FN3K – protein-ribulosamine 3-kinase, Bos taurus

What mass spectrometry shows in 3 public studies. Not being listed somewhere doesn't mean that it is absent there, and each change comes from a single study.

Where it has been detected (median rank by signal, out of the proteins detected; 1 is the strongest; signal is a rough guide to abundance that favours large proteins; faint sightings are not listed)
- kidney — rank 1300 of 5200 (1 study)
- arcuate nucleus — rank 2500 of 4300 (1 study)
- anterior pituitary — rank 2500 of 3800 (1 study)